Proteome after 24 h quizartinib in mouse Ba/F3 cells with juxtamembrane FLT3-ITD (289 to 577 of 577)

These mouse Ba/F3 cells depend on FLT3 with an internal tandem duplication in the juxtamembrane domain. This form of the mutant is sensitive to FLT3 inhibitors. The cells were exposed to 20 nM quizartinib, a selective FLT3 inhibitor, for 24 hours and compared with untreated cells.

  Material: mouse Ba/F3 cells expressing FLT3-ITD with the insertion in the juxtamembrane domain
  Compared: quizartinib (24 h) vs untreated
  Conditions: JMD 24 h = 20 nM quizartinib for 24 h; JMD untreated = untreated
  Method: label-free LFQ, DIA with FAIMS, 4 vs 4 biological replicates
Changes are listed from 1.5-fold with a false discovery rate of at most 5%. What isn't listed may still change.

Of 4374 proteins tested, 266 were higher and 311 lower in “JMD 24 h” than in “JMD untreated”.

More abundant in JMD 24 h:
Isocitrate dehydrogenase [NADP] cytoplasmic (Idh1): 1.7×, 4/4 agree, q=0.02; Lysosomal acid lipase/cholesteryl ester hydrolase (Lipa): 1.7×, 4/4 agree, q=0.006; Nuclear prelamin A recognition factor (Narf): 1.7×, 2/2 agree, q=0.02; Protein wntless homolog (Wls): 1.7×, 2/2 agree, q=0.03; Adhesion G protein-coupled receptor E1 (Adgre1): 1.7×, 3/3 agree, q=0.01; SEC14-like protein 2 (Sec14l2): 1.7×, 4/4 agree, q=0.003; Protoporphyrinogen oxidase (Ppox): 1.7×, 4/4 agree, q=0.003; Epididymis-specific alpha-mannosidase (Man2b2): 1.7×, 4/4 agree, q=0.001; Enoyl-CoA delta isomerase 1, mitochondrial (Eci1): 1.7×, 4/4 agree, q=0.003; [Pyruvate dehydrogenase (acetyl-transferring)] kinase isozyme 1, mitochondrial (Pdk1): 1.7×, 4/4 agree, q=0.004; Pyroglutamyl-peptidase 1 (Pgpep1): 1.7×, 2/2 agree, q=0.02; Gamma-glutamyl hydrolase (Ggh): 1.7×, 4/4 agree, q=0.0008; Zinc finger and BTB domain containing 16 (Zbtb16): 1.7×, 4/4 agree, q=0.001.
Gamma-adducin (Add3): 1.6×, 4/4 agree, q=0.001; Peroxiredoxin-5, mitochondrial (Prdx5): 1.6×, 4/4 agree, q=0.001; Mitogen-activated protein kinase 3 (Mapk3): 1.6×, 3/3 agree, q=0.007; Enoyl-CoA delta isomerase 2 (Eci2): 1.6×, 4/4 agree, q=0.002; Sentrin-specific protease 7 (Senp7): 1.6×, 4/4 agree, q=0.002; Medium-chain specific acyl-CoA dehydrogenase, mitochondrial (Acadm): 1.6×, 4/4 agree, q=0.0003; Ribose-5-phosphate isomerase (Rpia): 1.6×, 4/4 agree, q=0.004; Cystatin-C (Cst3): 1.6×, 3/3 agree, q=0.009; Isoamyl acetate-hydrolyzing esterase 1 homolog (Iah1): 1.6×, 4/4 agree, q=0.02; D-2-hydroxyglutarate dehydrogenase, mitochondrial (D2hgdh): 1.6×, 4/4 agree, q=0.004; Peroxisomal carnitine O-octanoyltransferase (Crot): 1.6×, 4/4 agree, q=0.008; 2-oxoisovalerate dehydrogenase subunit alpha, mitochondrial (Bckdha): 1.6×, 4/4 agree, q=0.002; Inositol 1,4,5-trisphosphate-gated calcium channel ITPR2 (Itpr2): 1.6×, 4/4 agree, q=0.001.
Cell cycle checkpoint protein RAD17 (Rad17): 1.6×, 3/3 agree, q=0.05; Short-chain specific acyl-CoA dehydrogenase, mitochondrial (Acads): 1.6×, 4/4 agree, q=0.001; Protein NipSnap homolog 3B (Nipsnap3b): 1.6×, 4/4 agree, q=0.01; Phosphatidylinositol 3,4,5-trisphosphate-dependent Rac exchanger 1 protein (Prex1): 1.6×, 4/4 agree, q=0.001; Leucyl-cystinyl aminopeptidase (Lnpep): 1.6×, 4/4 agree, q=0.004; Cytochrome b-245 chaperone 1 (Cybc1): 1.6×, 4/4 agree, q=0.009; Probable ATP-dependent RNA helicase DDX17 (Ddx17): 1.6×, 4/4 agree, q=0.0004; Pleckstrin homology domain containing, family A member 5 (Plekha5): 1.6×, 4/4 agree, q=0.002; Annexin A1 (Anxa1): 1.6×, 4/4 agree, q=0.005; Serine/threonine-protein phosphatase 6 regulatory ankyrin repeat subunit B (Ankrd44): 1.6×, 4/4 agree, q=0.001; Ubiquinone biosynthesis protein COQ9, mitochondrial (Coq9): 1.6×, 2/2 agree, q=0.01; Lambda-crystallin homolog (Cryl1): 1.6×, 4/4 agree, q=0.04; HCLS1-binding protein 3 (Hs1bp3): 1.6×, 4/4 agree, q=0.0009.
Ras-related protein Rab-8B (Rab8b): 1.6×, 4/4 agree, q=0.003; Annexin A11 (Anxa11): 1.6×, 4/4 agree, q=0.003; CTP synthase 2 (Ctps2): 1.6×, 4/4 agree, q=0.002; DGAT1/2-independent enzyme synthesizing storage lipids (Tmem68): 1.6×, 2/2 agree, q=0.04; N(4)-(beta-N-acetylglucosaminyl)-L-asparaginase (Aga): 1.6×, 3/3 agree, q=0.004; ERI1 exoribonuclease 3 (Eri3): 1.6×, 4/4 agree, q=0.02; Protein-glutamine gamma-glutamyltransferase 2 (Tgm2): 1.6×, 4/4 agree, q=0.03; UDP-N-acetylhexosamine pyrophosphorylase-like protein 1 (Uap1l1): 1.6×, 4/4 agree, q=0.0006; Granzyme B(G,H) (Gzmb): 1.6×, 4/4 agree, q=0.04; Chromobox protein homolog 8 (Cbx8): 1.6×, 4/4 agree, q=0.005; Acyl-CoA-binding protein (Dbi): 1.6×, 2/2 agree, q=0.04; 2-oxoisovalerate dehydrogenase subunit beta, mitochondrial (Bckdhb): 1.6×, 4/4 agree, q=0.006; Prosaposin (Psap): 1.6×, 4/4 agree, q=0.002.
Ribosomal protein S6 kinase alpha-5 (Rps6ka5): 1.6×, 4/4 agree, q=0.003; NAD(P)H oxidoreductase RTN4IP1, mitochondrial (Rtn4ip1): 1.6×, 3/3 agree, q=0.03; Sodium/hydrogen exchanger 1 (Slc9a1): 1.6×, 4/4 agree, q=0.002; Calcium uniporter protein, mitochondrial (Mcu): 1.6×, 4/4 agree, q=0.006; Bis(5'-adenosyl)-triphosphatase enpp4 (Enpp4): 1.6×, 4/4 agree, q=0.007; Aldehyde dehydrogenase family 3 member A2 (Aldh3a2): 1.6×, 3/3 agree, q=0.02; Haloacid dehalogenase-like hydrolase domain-containing 5 (Hdhd5): 1.6×, 4/4 agree, q=0.002; 3-hydroxyacyl-CoA dehydrogenase type-2 (Hsd17b10): 1.6×, 4/4 agree, q=0.003; Dehydrogenase/reductase SDR family member 1 (Dhrs1): 1.6×, 4/4 agree, q=0.02; Electron transfer flavoprotein-ubiquinone oxidoreductase, mitochondrial (Etfdh): 1.6×, 4/4 agree, q=0.007; Lysophosphatidic acid phosphatase type 6 (Acp6): 1.6×, 4/4 agree, q=0.03; Guanine nucleotide-binding protein G(i) subunit alpha-2 (Gnai2): 1.6×, 4/4 agree, q=0.001; 2'-5'-oligoadenylate synthase 3 (Oas3): 1.6×, 4/4 agree, q=0.03.
Pro-interleukin-16 (Il16): 1.6×, 4/4 agree, q=0.01; Ferritin heavy chain (Fth1): 1.6×, 4/4 agree, q=0.03; Long-chain fatty acid transport protein 4 (Slc27a4): 1.6×, 4/4 agree, q=0.01; Peroxisomal acyl-coenzyme A oxidase 3 (Acox3): 1.6×, 4/4 agree, q=0.01; Differentially expressed in FDCP 8 (Def8): 1.6×, 3/3 agree, q=0.04; Cytochrome c oxidase subunit 7A2, mitochondrial (Cox7a2): 1.6×, 4/4 agree, q=0.02; Methanethiol oxidase (Selenbp1/Selenbp2): 1.6×, 4/4 agree, q=0.02; Copine-2 (Cpne2): 1.6×, 4/4 agree, q=0.0008; Sterol carrier protein 2 (Scp2): 1.6×, 4/4 agree, q=0.0007; Signal transducer and activator of transcription 5B (Stat5b): 1.6×, 4/4 agree, q=0.0006; Zinc finger protein 512 (Znf512): 1.6×, 4/4 agree, q=0.001; Rho GTPase-activating protein 15 (Arhgap15): 1.5×, 3/3 agree, q=0.02; Histidine--tRNA ligase, mitochondrial (Hars2): 1.5×, 4/4 agree, q=0.03.
Dual specificity mitogen-activated protein kinase kinase 3 (Map2k3): 1.5×, 4/4 agree, q=0.002; Tubulin-specific chaperone cofactor E-like protein (Tbcel): 1.5×, 4/4 agree, q=0.008; Tetraspanin-8 (Tspan8): 1.5×, 2/2 agree, q=0.05; Pyruvate dehydrogenase E1 component subunit alpha, somatic form, mitochondrial (Pdha1): 1.5×, 4/4 agree, q=0.006; Probable proline--tRNA ligase, mitochondrial (Pars2): 1.5×, 4/4 agree, q=0.002; Chromodomain-helicase-DNA-binding protein 2 (Chd2): 1.5×, 4/4 agree, q=0.003; Putative hydroxypyruvate isomerase (Hyi): 1.5×, 4/4 agree, q=0.007; VIP36-like protein (Lman2l): 1.5×, 4/4 agree, q=0.007; Rho GTPase activating protein 9 (Arhgap9): 1.5×, 4/4 agree, q=0.007; Tyrosine-protein kinase Fes/Fps (Fes): 1.5×, 4/4 agree, q=0.002; Bifunctional coenzyme A synthase (Coasy): 1.5×, 4/4 agree, q=0.003; General transcription and DNA repair factor IIH helicase subunit XPD (Ercc2): 1.5×, 4/4 agree, q=0.01; Methylated-DNA--protein-cysteine methyltransferase (Mgmt): 1.5×, 4/4 agree, q=0.007.
Cytochrome b-c1 complex subunit 9 (Uqcr10): 1.5×, 4/4 agree, q=0.009; Ras-related protein Rab-27A (Rab27a): 1.5×, 4/4 agree, q=0.004; NADH dehydrogenase [ubiquinone] 1 subunit C2 (Ndufc2): 1.5×, 4/4 agree, q=0.03; Neutral cholesterol ester hydrolase 1 (Nceh1): 1.5×, 4/4 agree, q=0.008; Erlin-2 (Erlin2): 1.5×, 4/4 agree, q=0.002; Annexin A5 (Anxa5): 1.5×, 4/4 agree, q=0.001; RPA-interacting protein (Rpain): 1.5×, 3/3 agree, q=0.04; Pyruvate carboxylase, mitochondrial (Pc): 1.5×, 4/4 agree, q=0.004; Selenide, water dikinase 2 (Sephs2): 1.5×, 4/4 agree, q=0.01; Choline/ethanolamine kinase (Chkb): 1.5×, 4/4 agree, q=0.004; 5'-3' exonuclease PLD4 (Pld4): 1.5×, 4/4 agree, q=0.01; Phosphatidylinositol 5-phosphate 4-kinase type-2 alpha (Pip4k2a): 1.5×, 4/4 agree, q=0.01; Nuclear receptor coactivator 2 (Ncoa2): 1.5×, 4/4 agree, q=0.02.
Prostaglandin reductase-3 (Ptgr3): 1.5×, 4/4 agree, q=0.003; Serine/threonine-protein kinase TAO3 (Taok3): 1.5×, 4/4 agree, q=0.001; Mitochondrial peptide methionine sulfoxide reductase (Msra): 1.5×, 4/4 agree, q=0.009; Phospholipid hydroperoxide glutathione peroxidase GPX4 (Gpx4): 1.5×, 2/2 agree, q=0.02; Putative deoxyribonuclease TATDN3 (Tatdn3): 1.5×, 4/4 agree, q=0.005; Thioredoxin domain-containing protein 17 (Txndc17): 1.5×, 4/4 agree, q=0.01; Persulfide dioxygenase ETHE1, mitochondrial (Ethe1): 1.5×, 4/4 agree, q=0.005; Interferon-inducible double-stranded RNA-dependent protein kinase activator A (Prkra): 1.5×, 4/4 agree, q=0.02; Guanine nucleotide-binding protein G(I)/G(S)/G(T) subunit beta-2 (Gnb2): 1.5×, 4/4 agree, q=0.001; Proteasome subunit beta type-9 (Psmb9): 1.5×, 4/4 agree, q=0.02; NADH-ubiquinone oxidoreductase chain 4 (Mtnd4): 1.5×, 4/4 agree, q=0.03; Programmed cell death protein 6 (Pdcd6): 1.5×, 4/4 agree, q=0.007; Transmembrane protein 43 (Tmem43): 1.5×, 4/4 agree, q=0.008.
Oxaloacetate tautomerase Fahd2a, mitochondrial (Fahd2a): 1.5×, 4/4 agree, q=0.006; Phospholipid-transporting ATPase IF (Atp11b): 1.5×, 4/4 agree, q=0.008; Haloacid dehalogenase-like hydrolase domain-containing protein 3 (Hdhd3): 1.5×, 4/4 agree, q=0.05; Cytochrome c oxidase subunit 6C (Cox6c): 1.5×, 2/2 agree, q=0.04; Cystatin-B (Cstb): 1.5×, 4/4 agree, q=0.003; Baculoviral IAP repeat-containing protein 1b (Naip2): 1.5×, 4/4 agree, q=0.01; Sorbitol dehydrogenase (Sord): 1.5×, 4/4 agree, q=0.004; Synaptic vesicle membrane protein VAT-1 homolog (Vat1): 1.5×, 4/4 agree, q=0.01; Aspartyl/asparaginyl beta-hydroxylase (Asph): 1.5×, 4/4 agree, q=0.003; Arf-GAP with SH3 domain, ANK repeat and PH domain-containing protein 1 (Asap1): 1.5×, 4/4 agree, q=0.003; PAN2-PAN3 deadenylation complex catalytic subunit Pan2 (Pan2): 1.5×, 4/4 agree, q=0.02.

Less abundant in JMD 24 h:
Protein timeless homolog (Timeless): 1.8×, 4/4 agree, q=0.006; Ribosomal protein eL22-like 1 (Rpl22l1): 1.8×, 2/2 agree, q=0.005; DNA excision repair protein ERCC-6-like (Ercc6l): 1.8×, 4/4 agree, q=0.002; Kelch-like protein 22 (Klhl22): 1.8×, 4/4 agree, q=0.01; DEAH (Asp-Glu-Ala-His) box polypeptide 37 (Dhx37): 1.8×, 4/4 agree, q=0.003; Endoribonuclease Dicer (Dicer1): 1.8×, 4/4 agree, q=0.002; Putative lipid scramblase CLPTM1 (Clptm1): 1.8×, 2/2 agree, q=0.01; Ribosome biogenesis protein NOP53 (Nop53): 1.8×, 4/4 agree, q=0.0004; Protein PRRC2B (Prrc2b): 1.8×, 2/2 agree, q=0.007; Heat shock protein HSP 90-beta (Hsp90ab1): 1.8×, 4/4 agree, q=0.0002; Nucleosome assembly protein 1-like 1 (Nap1l1): 1.8×, 4/4 agree, q=0.001; DCN1-like protein 5 (Dcun1d5): 1.8×, 3/3 agree, q=0.002; RWD domain-containing protein 4 (Rwdd4): 1.8×, 2/2 agree, q=0.005; Nucleolar protein 16 (Nop16): 1.8×, 4/4 agree, q=0.006; Eukaryotic translation initiation factor 5 (Eif5): 1.8×, 4/4 agree, q=0.001; Thiamine transporter 1 (Slc19a2): 1.8×, 2/2 agree, q=0.01; Trimethylguanosine synthase (Tgs1): 1.8×, 3/3 agree, q=0.01; Tax1-binding protein 1 homolog (Tax1bp1): 1.8×, 4/4 agree, q=0.02; DnaJ homolog subfamily C member 21 (Dnajc21): 1.8×, 4/4 agree, q=0.001; Leydig cell tumor 10 kDa protein homolog (D8Ertd738e): 1.8×, 2/2 agree, q=0.02; Serine-threonine kinase receptor-associated protein (Strap): 1.7×, 4/4 agree, q=0.001; Transmembrane protein 214 (Tmem214): 1.7×, 4/4 agree, q=0.0007; Probable RNA-binding protein 19 (Rbm19): 1.7×, 3/3 agree, q=0.002; Eukaryotic translation initiation factor 1 (Eif1): 1.7×, 4/4 agree, q=0.01.
MORF4 family-associated protein 1 (Mrfap1): 1.7×, 2/2 agree, q=0.03; Phosphorylated adapter RNA export protein (Phax): 1.7×, 4/4 agree, q=0.002; Glutamine--fructose-6-phosphate aminotransferase [isomerizing] 1 (Gfpt1): 1.7×, 4/4 agree, q=0.006; Interferon-induced transmembrane protein 3 (Ifitm3): 1.7×, 2/2 agree, q=0.01; Eukaryotic translation initiation factor 4E-binding protein 2 (Eif4ebp2): 1.7×, 4/4 agree, q=0.001; Ribosomal protein (Rpl10a): 1.7×, 4/4 agree, q=0.02; G-rich sequence factor 1 (Grsf1): 1.7×, 4/4 agree, q=0.001; Transcription termination factor 2 (Ttf2): 1.7×, 4/4 agree, q=0.002; Synaptosomal-associated protein 47 (Snap47): 1.7×, 4/4 agree, q=0.003; Large proline-rich protein BAG6 (Bag6): 1.7×, 4/4 agree, q=0.04; Chromosome-associated kinesin KIF4 (Kif4): 1.7×, 4/4 agree, q=0.02; Golgi-associated PDZ and coiled-coil motif-containing protein (Gopc): 1.7×, 4/4 agree, q=0.005; Serine/arginine-rich splicing factor 9 (Srsf9): 1.7×, 4/4 agree, q=0.006; HAUS augmin-like complex subunit 1 (Haus1): 1.7×, 3/3 agree, q=0.007; ATP-dependent zinc metalloprotease YME1L1 (Yme1l1): 1.7×, 3/3 agree, q=0.0009; Chromatin assembly factor 1 subunit A (Chaf1a): 1.7×, 4/4 agree, q=0.0005; Golgi membrane protein 1 (Golm1): 1.7×, 3/3 agree, q=0.004; Pumilio homolog 1 (Pum1): 1.7×, 4/4 agree, q=0.001; Ataxin-2-like protein (Atxn2l): 1.7×, 4/4 agree, q=0.002; ELKS/Rab6-interacting/CAST family member 1 (Erc1): 1.7×, 4/4 agree, q=0.003; S-adenosylmethionine synthase isoform type-2 (Mat2a): 1.7×, 4/4 agree, q=0.001; Polyamine-transporting ATPase 13A3 (Atp13a3): 1.7×, 3/3 agree, q=0.005; Polycomb protein Suz12 (Suz12): 1.7×, 4/4 agree, q=0.001; Small ribosomal subunit protein eS21 (Rps21): 1.7×, 4/4 agree, q=0.003.
DnaJ homolog subfamily C member 7 (Dnajc7): 1.7×, 3/3 agree, q=0.002; Mediator of RNA polymerase II transcription subunit 15 (Med15): 1.7×, 3/3 agree, q=0.003; Deoxycytidine kinase (Dck): 1.7×, 3/3 agree, q=0.002; FLT3_WT: 1.7×, 4/4 agree, q=0.01; SHC SH2 domain-binding protein 1 (Shcbp1): 1.7×, 4/4 agree, q=0.02; Probable rRNA-processing protein EBP2 (Ebna1bp2): 1.7×, 4/4 agree, q=0.0005; Interferon regulatory factor 2-binding protein 2 (Irf2bp2): 1.7×, 4/4 agree, q=0.003; Methylsterol monooxygenase 1 (Msmo1): 1.7×, 2/2 agree, q=0.03; GRB10-interacting GYF protein 2 (Gigyf2): 1.7×, 4/4 agree, q=0.02; Polyadenylate-binding protein (Pabpc4): 1.7×, 4/4 agree, q=0.03; Proteasome activator complex subunit 3 (Psme3): 1.7×, 4/4 agree, q=0.001; Small ribosomal subunit protein eS28 (Rps28): 1.7×, 4/4 agree, q=0.02; Kinetochore protein Spc24 (Spc24): 1.7×, 4/4 agree, q=0.01; RNA-binding protein 28 (Rbm28): 1.7×, 4/4 agree, q=0.04; Zinc finger protein 593 (Znf593): 1.7×, 2/2 agree, q=0.03; Y-box-binding protein 1 (Ybx1): 1.7×, 2/2 agree, q=0.005; pre-rRNA 2'-O-ribose RNA methyltransferase FTSJ3 (Ftsj3): 1.6×, 4/4 agree, q=0.003; Eukaryotic translation initiation factor 3 subunit G (Eif3g): 1.6×, 4/4 agree, q=0.004; ATP-citrate synthase (Acly): 1.6×, 4/4 agree, q=0.0003; Synergin gamma (Synrg): 1.6×, 4/4 agree, q=0.004; Large ribosomal subunit protein eL32 (Rpl32): 1.6×, 3/3 agree, q=0.002; Leucine-rich repeat flightless-interacting protein 2 (Lrrfip2): 1.6×, 2/2 agree, q=0.007; Large subunit GTPase 1 homolog (Lsg1): 1.6×, 4/4 agree, q=0.0006; GTP-binding protein Rheb (Rheb): 1.6×, 3/3 agree, q=0.03.
Mini-chromosome maintenance complex-binding protein (Mcmbp): 1.6×, 4/4 agree, q=0.0003; Talin-1 (Tln1): 1.6×, 4/4 agree, q=0.0008; Ran GTPase-activating protein 1 (Rangap1): 1.6×, 4/4 agree, q=0.0008; Eukaryotic translation initiation factor 3 subunit A (Eif3a): 1.6×, 4/4 agree, q=0.0006; HCLS1-associated protein X-1 (Hax1): 1.6×, 4/4 agree, q=0.0008; Fructose-2,6-bisphosphatase TIGAR (Tigar): 1.6×, 2/2 agree, q=0.02; Probable helicase with zinc finger domain (Helz): 1.6×, 4/4 agree, q=0.004; 60S ribosomal export protein NMD3 (Nmd3): 1.6×, 4/4 agree, q=0.003; Protein LYRIC (Mtdh): 1.6×, 4/4 agree, q=0.02; ATP-binding cassette sub-family F member 2 (Abcf2): 1.6×, 4/4 agree, q=0.001; CLIP-associating protein 1 (Clasp1): 1.6×, 4/4 agree, q=0.004; MAX gene-associated protein (Mga): 1.6×, 4/4 agree, q=0.02; Host cell factor 2 (Hcfc2): 1.6×, 3/3 agree, q=0.01; ADP-ribosylation factor GTPase-activating protein 1 (Arfgap1): 1.6×, 3/3 agree, q=0.005; Protein PRRC2C (Prrc2c): 1.6×, 4/4 agree, q=0.001; Thyroid hormone receptor interactor 11 (Trip11): 1.6×, 4/4 agree, q=0.02; Nucleolar MIF4G domain-containing protein 1 (Nom1): 1.6×, 4/4 agree, q=0.006; Inactive tyrosine-protein kinase PEAK1 (Peak1): 1.6×, 4/4 agree, q=0.004; Nascent polypeptide-associated complex subunit alpha, muscle-specific form (Naca): 1.6×, 3/3 agree, q=0.006; Alpha-mannosidase 2x (Man2a2): 1.6×, 4/4 agree, q=0.005; DDB1 and CUL4 associated factor 8 like (Dcaf8l): 1.6×, 3/3 agree, q=0.01; CUE domain-containing protein 2 (Cuedc2): 1.6×, 4/4 agree, q=0.005; DNA-directed RNA polymerases I and III subunit RPAC2 (Polr1d): 1.6×, 4/4 agree, q=0.001; Eukaryotic initiation factor 4A-I (Eif4a1): 1.6×, 4/4 agree, q=0.0003.
HIRA-interacting protein 3 (Hirip3): 1.6×, 4/4 agree, q=0.009; Runt-related transcription factor 3 (Runx3): 1.6×, 4/4 agree, q=0.001; WD repeat-containing protein 76 (Wdr76): 1.6×, 4/4 agree, q=0.003; Pumilio homolog 3 (Pum3): 1.6×, 4/4 agree, q=0.002; Protein SDA1 homolog (Sdad1): 1.6×, 4/4 agree, q=0.005; Serine/threonine-protein phosphatase 2B catalytic subunit beta isoform (Ppp3cb): 1.6×, 3/3 agree, q=0.03; Polyadenylate-binding protein 1 (Pabpc1): 1.6×, 4/4 agree, q=0.0005; E3 ubiquitin-protein ligase NEDD4 (Nedd4): 1.6×, 4/4 agree, q=0.002; DNA-directed RNA polymerase I subunit RPA1 (Polr1a): 1.6×, 4/4 agree, q=0.0008; Alanyl-tRNA editing protein Aarsd1 (Aarsd1): 1.6×, 3/3 agree, q=0.006; Large ribosomal subunit protein uL30-like 1 (Rpl7l1): 1.6×, 4/4 agree, q=0.003; Thioredoxin reductase-like selenoprotein T (Selenot): 1.6×, 4/4 agree, q=0.03; Probable JmjC domain-containing histone demethylation protein 2C (Jmjd1c): 1.6×, 3/3 agree, q=0.005; Eukaryotic translation initiation factor 4B (Eif4b): 1.6×, 4/4 agree, q=0.007; Anamorsin (Ciapin1): 1.6×, 4/4 agree, q=0.02; Heme oxygenase 1 (Hmox1): 1.6×, 4/4 agree, q=0.04; Uridine-cytidine kinase 2 (Uck2): 1.6×, 3/3 agree, q=0.006; Acyl-CoA (8-3)-desaturase (Fads1): 1.6×, 4/4 agree, q=0.008; Protein HGH1 homolog (Hgh1): 1.6×, 4/4 agree, q=0.02; 3',5'-cyclic-AMP phosphodiesterase 4A (Pde4a): 1.6×, 3/3 agree, q=0.009; Fatty acid synthase (Fasn): 1.6×, 4/4 agree, q=0.001; GTP-binding protein 4 (Gtpbp4): 1.6×, 4/4 agree, q=0.003; Exportin-5 (Xpo5): 1.5×, 4/4 agree, q=0.002; Nuclear valosin-containing protein-like (Nvl): 1.5×, 4/4 agree, q=0.001.
TGF-beta-activated kinase 1 and MAP3K7-binding protein 2 (Tab2): 1.5×, 3/3 agree, q=0.007; Prefoldin subunit 3 (Vbp1): 1.5×, 4/4 agree, q=0.007; Nucleolar and coiled-body phosphoprotein 1 (Nolc1): 1.5×, 4/4 agree, q=0.03; Bromodomain adjacent to zinc finger domain protein 1A (Baz1a): 1.5×, 4/4 agree, q=0.004; DNA-directed RNA polymerase III subunit RPC4 (Polr3d): 1.5×, 2/2 agree, q=0.04; Signal recognition particle receptor subunit alpha (Srpra): 1.5×, 4/4 agree, q=0.01; ATP-dependent DNA helicase DDX11 (Ddx11): 1.5×, 4/4 agree, q=0.003; Ubiquitin-like protein 4A (Ubl4a): 1.5×, 2/2 agree, q=0.02; Cyclin-dependent kinases regulatory subunit 2 (Cks2): 1.5×, 3/3 agree, q=0.006; FMR1 autosomal homolog 2 (Fxr2): 1.5×, 3/3 agree, q=0.009; Probable ATP-dependent RNA helicase DDX27 (Ddx27): 1.5×, 4/4 agree, q=0.0009; Lethal(2) giant larvae protein homolog 1 (Llgl1): 1.5×, 4/4 agree, q=0.002; Transcriptional repressor p66-beta (Gatad2b): 1.5×, 4/4 agree, q=0.007; Tropomyosin alpha-3 chain (Tpm3): 1.5×, 4/4 agree, q=0.02; Small ribosomal subunit protein uS14 (Rps29): 1.5×, 3/3 agree, q=0.03; N-terminal kinase-like protein (Scyl1): 1.5×, 4/4 agree, q=0.01; HECT-type E3 ubiquitin transferase (Herc1): 1.5×, 3/3 agree, q=0.05; Long-chain-fatty-acid--CoA ligase 4 (Acsl4): 1.5×, 4/4 agree, q=0.001; Transcription factor E2F4 (E2f4): 1.5×, 4/4 agree, q=0.01; Small ribosomal subunit protein uS10 (Rps20): 1.5×, 4/4 agree, q=0.03; Ataxin-10 (Atxn10): 1.5×, 4/4 agree, q=0.002; Inositol-tetrakisphosphate 1-kinase (Itpk1): 1.5×, 3/3 agree, q=0.01; Solute carrier family 2, facilitated glucose transporter member 1 (Slc2a1): 1.5×, 4/4 agree, q=0.03; Coiled-coil domain-containing protein 50 (Ccdc50): 1.5×, 4/4 agree, q=0.01.
Telomere-associated protein RIF1 (Rif1): 1.5×, 4/4 agree, q=0.005; HEAT repeat-containing protein 3 (Heatr3): 1.5×, 4/4 agree, q=0.04; SERPINE1 mRNA-binding protein 1 (Serbp1): 1.5×, 4/4 agree, q=0.01; RNA polymerase II-associated factor 1 homolog (Paf1): 1.5×, 4/4 agree, q=0.01; Cytosolic Fe-S cluster assembly factor NUBP1 (Nubp1): 1.5×, 3/3 agree, q=0.01; Adenylyltransferase and sulfurtransferase MOCS3 (Mocs3): 1.5×, 3/3 agree, q=0.02; Nucleolar GTP-binding protein 2 (Gnl2): 1.5×, 4/4 agree, q=0.008; Filamin-B (Flnb): 1.5×, 4/4 agree, q=0.02; Something about silencing protein 10 (Utp3): 1.5×, 3/3 agree, q=0.01; YTH domain-containing family protein 3 (Ythdf3): 1.5×, 4/4 agree, q=0.01; ATP-dependent RNA helicase DDX3X (Ddx3x/D1Pas1): 1.5×, 4/4 agree, q=0.0007; Sorting nexin-17 (Snx17): 1.5×, 2/2 agree, q=0.02; Peptidyl-prolyl cis-trans isomerase FKBP4 (Fkbp4): 1.5×, 4/4 agree, q=0.001; Eukaryotic translation initiation factor 3 subunit J-A (Eif3j1): 1.5×, 4/4 agree, q=0.02; Ribosome biogenesis protein BRX1 homolog (Brix1): 1.5×, 4/4 agree, q=0.0007; Metalloreductase STEAP3 (Steap3): 1.5×, 4/4 agree, q=0.02; UDP-N-acetylglucosamine--peptide N-acetylglucosaminyltransferase 110 kDa subunit (Ogt): 1.5×, 4/4 agree, q=0.005.